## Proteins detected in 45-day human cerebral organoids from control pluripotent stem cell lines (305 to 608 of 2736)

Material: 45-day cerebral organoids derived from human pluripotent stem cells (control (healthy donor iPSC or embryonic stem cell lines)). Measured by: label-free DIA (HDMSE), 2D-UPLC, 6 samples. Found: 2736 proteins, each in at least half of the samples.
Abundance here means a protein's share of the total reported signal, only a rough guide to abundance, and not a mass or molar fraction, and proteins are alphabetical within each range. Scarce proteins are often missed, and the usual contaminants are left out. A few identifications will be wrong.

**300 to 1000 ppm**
Gene,Accession,Protein name
ABAT,P80404,"4-aminobutyrate aminotransferase, mitochondrial"
ACAA2,P42765,"3-ketoacyl-CoA thiolase, mitochondrial"
ACAT2,Q9BWD1,"Acetyl-CoA acetyltransferase, cytosolic"
ACOX1,Q15067,Peroxisomal acyl-coenzyme A oxidase 1
ACTL6A,O96019,Actin-like protein 6A
ADD3,Q9UEY8,Gamma-adducin
ADGRG1,Q9Y653,Adhesion G-protein coupled receptor G1
AHCY,P23526,Adenosylhomocysteinase
AHSA1,O95433,Activator of 90 kDa heat shock protein ATPase homolog 1
AIFM1,O95831,"Apoptosis-inducing factor 1, mitochondrial"
AK1,P00568,Adenylate kinase isoenzyme 1
AK2,P54819,"Adenylate kinase 2, mitochondrial"
AKAP9,Q99996,A-kinase anchor protein 9
ALDH2/ALDH1A2,P05091,"Aldehyde dehydrogenase, mitochondrial"
ALDOC,P09972,Fructose-bisphosphate aldolase C
ANK3,Q12955,Ankyrin-3
ANP32A/ANP32D,P39687,Acidic leucine-rich nuclear phosphoprotein 32 family member A
ANP32E,Q9BTT0,Acidic leucine-rich nuclear phosphoprotein 32 family member E
ANXA1,P04083,Annexin A1
ANXA7,P20073,Annexin A7
API5,Q9BZZ5,Apoptosis inhibitor 5
ARPC3,O15145,Actin-related protein 2/3 complex subunit 3
ASAH1,Q13510,Acid ceramidase
ATIC,P31939,Bifunctional purine biosynthesis protein ATIC
ATP5F1C,P36542,"ATP synthase F(1) complex subunit gamma, mitochondrial"
ATP5MG,O75964,"ATP synthase F(0) complex subunit g, mitochondrial"
ATP5PD,O75947,"ATP synthase peripheral stalk subunit d, mitochondrial"
ATP6V1A,P38606,V-type proton ATPase catalytic subunit A
ATXN10,Q9UBB4,Ataxin-10
BAIAP2,Q9UQB8,BAR/IMD domain-containing adapter protein 2
BLMH,Q13867,Bleomycin hydrolase
BRD7,Q9NPI1,Bromodomain-containing protein 7
CA2,P00918,Carbonic anhydrase 2
CACNA2D1,P54289,Voltage-dependent calcium channel subunit alpha-2/delta-1
CAMKV,Q8NCB2,CaM kinase-like vesicle-associated protein
CAND1,Q86VP6,Cullin-associated NEDD8-dissociated protein 1
CAPZA2,P47755,F-actin-capping protein subunit alpha-2
CBX5,P45973,Chromobox protein homolog 5
CDC42/RHOQ/RHOG/…,P60953,Cell division control protein 42 homolog
CDH2/CDH4,P19022,Cadherin-2
CEP350,Q5VT06,Centrosome-associated protein 350
CFAP57,Q96MR6,Cilia- and flagella-associated protein 57
CHCHD3,Q9NX63,MICOS complex subunit MIC19
CMBL,Q96DG6,Carboxymethylenebutenolidase homolog
CNDP2,Q96KP4,Cytosolic non-specific dipeptidase
CNN3/CNN1,Q15417,Calponin-3
CNOT1,A5YKK6,CCR4-NOT transcription complex subunit 1
CNTRL,Q7Z7A1,Centriolin
COL12A1,Q99715,Collagen alpha-1(XII) chain
COL1A1,P02452,Collagen alpha-1(I) chain
COPB1,P53618,Coatomer subunit beta
COPS4,Q9BT78,COP9 signalosome complex subunit 4
CPSF6,Q16630,Cleavage and polyadenylation specificity factor subunit 6
CRKL,P46109,Crk-like protein
CROCC,Q5TZA2,Rootletin
CSDE1,O75534,Cold shock domain-containing protein E1
CTNNA1,P35221,Catenin alpha-1
CTNND1,O60716,Catenin delta-1
CTSB,P07858,Cathepsin B
CTSC,P53634,Dipeptidyl peptidase 1
CTSD,P07339,Cathepsin D
CYB5R3,P00387,NADH-cytochrome b5 reductase 3
CYC1,P08574,"Cytochrome c1, heme protein, mitochondrial"
CYCS,P99999,Cytochrome c
DAD1,P61803,Dolichyl-diphosphooligosaccharide--protein glycosyltransferase subunit DAD1
DDAH2,O95865,Putative hydrolase DDAH2
DDX1,Q92499,ATP-dependent RNA helicase DDX1
DDX3X,O00571,ATP-dependent RNA helicase DDX3X
DDX3Y,O15523,ATP-dependent RNA helicase DDX3Y
DES,P17661,Desmin
DHX9,Q08211,ATP-dependent RNA helicase A
DLD,P09622,"Dihydrolipoyl dehydrogenase, mitochondrial"
DMD,P11532,Dystrophin
DNAJA2,O60884,DnaJ homolog subfamily A member 2
DPYSL4,O14531,Dihydropyrimidinase-related protein 4
DPYSL5,Q9BPU6,Dihydropyrimidinase-related protein 5
DSTN,P60981,Destrin
ECHS1,P30084,"Enoyl-CoA hydratase, mitochondrial"
EIF3H,O15372,Eukaryotic translation initiation factor 3 subunit H
EIF4A3,P38919,Eukaryotic initiation factor 4A-III
EIF4G1,Q04637,Eukaryotic translation initiation factor 4 gamma 1
EIF4G2,P78344,Eukaryotic translation initiation factor 4 gamma 2
EIF4H,Q15056,Eukaryotic translation initiation factor 4H
EMD,P50402,Emerin
EPB41L3,Q9Y2J2,Band 4.1-like protein 3
ERC1,Q8IUD2,ELKS/Rab6-interacting/CAST family member 1
ERP44,Q9BS26,Endoplasmic reticulum resident protein 44
ESD,P10768,S-formylglutathione hydrolase
ESRP2,Q9H6T0,Epithelial splicing regulatory protein 2
ETFB,P38117,Electron transfer flavoprotein subunit beta
FARSA,Q9Y285,Phenylalanine--tRNA ligase alpha subunit
FARSB,Q9NSD9,Phenylalanine--tRNA ligase beta subunit
FASN,P49327,Fatty acid synthase
FKBP3,Q00688,Peptidyl-prolyl cis-trans isomerase FKBP3
FKBP4,Q02790,Peptidyl-prolyl cis-trans isomerase FKBP4
FNBP1L,Q5T0N5,Formin-binding protein 1-like
FXR2,P51116,RNA-binding protein FXR2
G3BP2,Q9UN86,Ras GTPase-activating protein-binding protein 2
GBF1,Q92538,Golgi-specific brefeldin A-resistance guanine nucleotide exchange factor 1
GDI1,P31150,Rab GDP dissociation inhibitor alpha
GDI2,P50395,Rab GDP dissociation inhibitor beta
GNAS,Q5JWF2,Guanine nucleotide-binding protein G(s) subunit alpha isoforms XLas
GNS,P15586,N-acetylglucosamine-6-sulfatase
GOLGA3,Q08378,Golgin subfamily A member 3
GOLGB1,Q14789,Golgin subfamily B member 1
GOT1,P17174,"Aspartate aminotransferase, cytoplasmic"
GPC4,O75487,Glypican-4
GPSM2,P81274,G-protein-signaling modulator 2
GSN,P06396,Gelsolin
GUSB,P08236,Beta-glucuronidase
H1-10,Q92522,Histone H1.10
H1-3/H1-1/H1-6/…,P16402,Histone H1.3
H2AC20/H2AC18,Q16777,Histone H2A type 2-C
H3C15,Q71DI3,Histone H3.2
HADHA,P40939,"Trifunctional enzyme subunit alpha, mitochondrial"
HERC2,O95714,E3 ubiquitin-protein ligase HERC2
HEXB,P07686,Beta-hexosaminidase subunit beta
HK1,P19367,Hexokinase-1
HNRNPA1,P09651,Heterogeneous nuclear ribonucleoprotein A1
HNRNPU,Q00839,Heterogeneous nuclear ribonucleoprotein U
HSD17B1,P14061,17-beta-hydroxysteroid dehydrogenase type 1
HSD17B10,Q99714,3-hydroxyacyl-CoA dehydrogenase type-2
HSPA4,P34932,Heat shock 70 kDa protein 4
HSPH1,Q92598,Heat shock protein 105 kDa
IRGQ,Q8WZA9,Immunity-related GTPase family Q protein
JAM2,P57087,Junctional adhesion molecule B
KCTD12,Q96CX2,BTB/POZ domain-containing protein KCTD12
KHDRBS1,Q07666,"KH domain-containing, RNA-binding, signal transduction-associated protein 1"
KIF5A,Q12840,Kinesin heavy chain isoform 5A
KRT19/KRT33B/KRT31/…,P08727,"Keratin, type I cytoskeletal 19"
LAMB2,P55268,Laminin subunit beta-2
LAMP1,P11279,Lysosome-associated membrane glycoprotein 1
LASP1,Q14847,LIM and SH3 domain protein 1
LGALS3BP,Q08380,Galectin-3-binding protein
LOC400499,M0QZD8,Vitellogenin domain-containing protein
LRPPRC,P42704,"Leucine-rich PPR motif-containing protein, mitochondrial"
LRRC47,Q8N1G4,Leucine-rich repeat-containing protein 47
LRRC9,Q6ZRR7,Leucine-rich repeat-containing protein 9
LSAMP,Q13449,Limbic system-associated membrane protein
MANF,P55145,Mesencephalic astrocyte-derived neurotrophic factor
MAP1LC3B2/MAP1LC3B,A6NCE7,Microtubule-associated protein 1 light chain 3 beta 2
MAP2,P11137,Microtubule-associated protein 2
MAP4,E7EVA0,Microtubule-associated protein
MAPK1,P28482,Mitogen-activated protein kinase 1
MAPRE1,Q15691,Microtubule-associated protein RP/EB family member 1
MAPT,P10636,Microtubule-associated protein tau
MSI1,O43347,RNA-binding protein Musashi homolog 1
MSI2,Q96DH6,RNA-binding protein Musashi homolog 2
MSN,P26038,Moesin
MTDH,Q86UE4,Protein LYRIC
MYEF2,Q9P2K5,Myelin expression factor 2
MYH9,P35579,Myosin-9
MYO16,Q9Y6X6,Unconventional myosin-XVI
NACA/RUFY4,E9PAV3,"Nascent polypeptide-associated complex subunit alpha, muscle-specific form"
NAP1L1,P55209,Nucleosome assembly protein 1-like 1
NAP1L4,Q99733,Nucleosome assembly protein 1-like 4
NAPA,P54920,Alpha-soluble NSF attachment protein
NASP,P49321,Nuclear autoantigenic sperm protein
NDUFS1,P28331,"NADH-ubiquinone oxidoreductase 75 kDa subunit, mitochondrial"
NDUFS3,O75489,"NADH dehydrogenase [ubiquinone] iron-sulfur protein 3, mitochondrial"
NSDHL,Q15738,"Sterol-4-alpha-carboxylate 3-dehydrogenase, decarboxylating"
NSFL1C,Q9UNZ2,NSFL1 cofactor p47
NUCB1,Q02818,Nucleobindin-1
NUCB2,P80303,Nucleobindin-2
NUCKS1,Q9H1E3,Nuclear ubiquitous casein and cyclin-dependent kinase substrate 1
NUDC,Q9Y266,Nuclear migration protein nudC
NUDT21,O43809,Cleavage and polyadenylation specificity factor subunit 5
NUDT5,Q9UKK9,ADP-sugar pyrophosphatase
NUFIP2,Q7Z417,FMR1-interacting protein NUFIP2
OAT,P04181,"Ornithine aminotransferase, mitochondrial"
OGDHL,Q9ULD0,"2-oxoglutarate dehydrogenase-like, mitochondrial"
P4HA1,P13674,Prolyl 4-hydroxylase subunit alpha-1
PA2G4,Q9UQ80,Proliferation-associated protein 2G4
PABPC1,P11940,Polyadenylate-binding protein 1
PABPC3,Q9H361,Polyadenylate-binding protein 3
PABPC4,Q13310,Polyadenylate-binding protein 4
PABPN1,Q86U42,Polyadenylate-binding protein 2
PAFAH1B3,Q15102,Platelet-activating factor acetylhydrolase IB subunit alpha1
PAICS,P22234,Bifunctional phosphoribosylaminoimidazole carboxylase/phosphoribosylaminoimidazole succinocarboxamide synthetase
PARP1,P09874,Poly [ADP-ribose] polymerase 1
PCBP2,Q15366,Poly(rC)-binding protein 2
PCMT1,P22061,Protein-L-isoaspartate(D-aspartate) O-methyltransferase
PDCD4,Q53EL6,Programmed cell death protein 4
PDIA5,Q14554,Protein disulfide-isomerase A5
PER1,O15534,Period circadian protein homolog 1
PGAM1,P18669,Phosphoglycerate mutase 1
PGLS,O95336,6-phosphogluconolactonase
PLIN3,O60664,Perilipin-3
PLXNB3,Q9ULL4,Plexin-B3
POR,P16435,NADPH--cytochrome P450 reductase
POTEE,Q6S8J3,POTE ankyrin domain family member E
PPA1,Q15181,Inorganic pyrophosphatase
PPIAL4A,Q9Y536,Peptidyl-prolyl cis-trans isomerase A-like 4A
PPP2CB/PPP2CA,P62714,Serine/threonine-protein phosphatase 2A catalytic subunit beta isoform
PRDX3,P30048,"Thioredoxin-dependent peroxide reductase, mitochondrial"
PRDX4,Q13162,Peroxiredoxin-4
PRKAR2A,P13861,cAMP-dependent protein kinase type II-alpha regulatory subunit
PRKAR2B,P31323,cAMP-dependent protein kinase type II-beta regulatory subunit
PRPF40A,O75400,Pre-mRNA-processing factor 40 homolog A
PSIP1,O75475,PC4 and SFRS1-interacting protein
PSMA6,P60900,Proteasome subunit alpha type-6
PSMA7/PSMA8,O14818,Proteasome subunit alpha type-7
PSMB1,P20618,Proteasome subunit beta type-1
PSMC1,P62191,26S proteasome regulatory subunit 4
PSMC2,P35998,26S proteasome regulatory subunit 7
PSMC3,P17980,26S proteasome regulatory subunit 6A
PSMC5,P62195,26S proteasome regulatory subunit 8
PSMD4,P55036,26S proteasome non-ATPase regulatory subunit 4
PSME1,Q06323,Proteasome activator complex subunit 1
PTBP1/PTBP3,P26599,Polypyrimidine tract-binding protein 1
PTBP2,Q9UKA9,Polypyrimidine tract-binding protein 2
PURB,Q96QR8,Transcriptional regulator protein Pur-beta
PXDN,Q92626,Peroxidasin homolog
QPRT,Q15274,Nicotinate-nucleotide pyrophosphorylase [carboxylating]
RAB14,P61106,Ras-related protein Rab-14
RAB18,Q9NP72,Ras-related protein Rab-18
RAI14,Q9P0K7,Ankycorbin
RALA/RALB,P11233,Ras-related protein Ral-A
RALY,Q9UKM9,RNA-binding protein Raly
RAN,P62826,GTP-binding nuclear protein Ran
RBM39,Q14498,RNA-binding protein 39
RBP1,P09455,Retinol-binding protein 1
RDX,P35241,Radixin
RNH1,P13489,Ribonuclease inhibitor
RNPS1,Q15287,RNA-binding protein with serine-rich domain 1
RPL10A,P62906,Large ribosomal subunit protein uL1
RPL27,P61353,Large ribosomal subunit protein eL27
RPL4,P36578,Large ribosomal subunit protein uL4
RPL8,P62917,Large ribosomal subunit protein uL2
RPN1/SEMG1,P04843,Dolichyl-diphosphooligosaccharide--protein glycosyltransferase subunit 1
RPRD1B,Q9NQG5,Regulation of nuclear pre-mRNA domain-containing protein 1B
RPS10,P46783,Small ribosomal subunit protein eS10
RPS13,P62277,Small ribosomal subunit protein uS15
RPS17,P08708,Small ribosomal subunit protein eS17
RPS20,P60866,Small ribosomal subunit protein uS10
RPS24,P62847,Small ribosomal subunit protein eS24
RPS27A,P62979,Ubiquitin-ribosomal protein eS31 fusion protein
RPS9,P46781,Small ribosomal subunit protein uS4
RRBP1,Q9P2E9,Ribosome-binding protein 1
RTRAF,Q9Y224,"RNA transcription, translation and transport factor protein"
RUVBL2,Q9Y230,RuvB-like 2
RYR3,Q15413,Ryanodine receptor 3
SAE1,Q9UBE0,SUMO-activating enzyme subunit 1
SAFB,Q15424,Scaffold attachment factor B1
SART1,O43290,U4/U6.U5 tri-snRNP-associated protein 1
SCRIB,Q14160,Protein scribble homolog
SCRN1,Q12765,Secernin-1
SEPTIN3,Q9UH03,Neuronal-specific septin-3
SEPTIN9,Q9UHD8,Septin-9
SETSIP,P0DME0,Protein SETSIP
SF1,Q15637,Splicing factor 1
SF3A1,Q15459,Splicing factor 3A subunit 1
SF3A3,Q12874,Splicing factor 3A subunit 3
SF3B2,Q13435,Splicing factor 3B subunit 2
SFN,P31947,14-3-3 protein sigma
SFXN1,Q9H9B4,Sideroflexin-1
SGTA,O43765,Small glutamine-rich tetratricopeptide repeat-containing protein alpha
SIPA1L1,O43166,Signal-induced proliferation-associated 1-like protein 1
SKP1,P63208,S-phase kinase-associated protein 1
SLC25A3,Q00325,Solute carrier family 25 member 3
SLC3A2,P08195,Amino acid transporter heavy chain SLC3A2
SMARCC1,Q92922,SWI/SNF complex subunit SMARCC1
SMARCE1,Q969G3,SWI/SNF-related matrix-associated actin-dependent regulator of chromatin subfamily E member 1
SMC3,Q9UQE7,Structural maintenance of chromosomes protein 3
SNRNP40,Q96DI7,U5 small nuclear ribonucleoprotein 40 kDa protein
SNRNP70,P08621,U1 small nuclear ribonucleoprotein 70 kDa
SNRPD2,P62316,Small nuclear ribonucleoprotein Sm D2
SNRPD3,P62318,Small nuclear ribonucleoprotein Sm D3
SNX2,O60749,Sorting nexin-2
SOD1,P00441,Superoxide dismutase [Cu-Zn]
SPEF2,A0A1B0GWD8,Sperm flagellar protein 2
SPTBN1,Q01082,"Spectrin beta chain, non-erythrocytic 1"
SRRT,Q9BXP5,Serrate RNA effector molecule homolog
SSB,P05455,Lupus La protein
SSBP1,Q04837,"Single-stranded DNA-binding protein, mitochondrial"
SSR1,P43307,Translocon-associated protein subunit alpha
SSRP1,Q08945,FACT complex subunit SSRP1
STRAP,Q9Y3F4,Serine-threonine kinase receptor-associated protein
SUCLG2,Q96I99,"Succinate--CoA ligase [GDP-forming] subunit beta, mitochondrial"
TAF15,Q92804,TATA-binding protein-associated factor 2N
TAOK1/TAOK2,Q7L7X3,Serine/threonine-protein kinase TAO1
TCP1,P17987,T-complex protein 1 subunit alpha
THRAP3,Q9Y2W1,Thyroid hormone receptor-associated protein 3
TMED10,P49755,Transmembrane emp24 domain-containing protein 10
TMED9,Q9BVK6,Transmembrane emp24 domain-containing protein 9
TMX1,Q9H3N1,Thioredoxin-related transmembrane protein 1
TNPO1,Q92973,Transportin-1
TPBG,Q13641,Trophoblast glycoprotein
TPP1,O14773,Tripeptidyl-peptidase 1
TPR,P12270,Nucleoprotein TPR
TPT1,P13693,Translationally-controlled tumor protein
TUBB4A,P04350,Tubulin beta-4A chain
UBE2I,P63279,SUMO-conjugating enzyme UBC9
UBQLN4,Q9NRR5,Ubiquilin-4
UGDH,O60701,UDP-glucose 6-dehydrogenase
USO1,O60763,General vesicular transport factor p115
USP11,P51784,Ubiquitin carboxyl-terminal hydrolase 11
USP5,P45974,Ubiquitin carboxyl-terminal hydrolase 5
VCL,P18206,Vinculin
YBX3,P16989,Y-box-binding protein 3
YWHAH,Q04917,14-3-3 protein eta
YWHAZ,P63104,14-3-3 protein zeta/delta
ZC3H14,Q6PJT7,Zinc finger CCCH domain-containing protein 14
ZYX,Q15942,Zyxin